== Equus caballus TUBB (Tubulin beta chain) [A0A9R1SR95] ==

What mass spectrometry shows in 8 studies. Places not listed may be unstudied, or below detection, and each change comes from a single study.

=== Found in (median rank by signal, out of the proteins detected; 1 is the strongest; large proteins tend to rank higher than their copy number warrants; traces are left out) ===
myofibroblasts	no. 10 of 3200 (1 study)
dental pulp	no. 15 of 880 (1 study)
right ventricle	no. 69 of 4600 (1 study)
endometrium	no. 54 of 2000 (1 study)
deep digital flexor tendon	no. 160 of 3900 (1 study)
superficial digital flexor tendon	no. 200 of 4600 (1 study)
common digital extensor tendon	no. 200 of 3800 (1 study)
right atrium	no. 320 of 3900 (2 studies, 43 to 590)
articular cartilage	no. 320 of 3000 (1 study)
left ventricle	no. 390 of 3600 (2 studies, 60 to 710)
left atrium	no. 420 of 3100 (3 studies, 53 to 630)

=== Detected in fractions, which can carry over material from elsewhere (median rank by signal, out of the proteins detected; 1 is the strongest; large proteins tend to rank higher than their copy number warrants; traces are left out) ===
endometrial mesenchymal stem cells, culture medium	no. 37 of 230 (1 study)
co-culture, culture medium	no. 87 of 600 (1 study)
myofibroblasts, culture medium	no. 160 of 610 (1 study)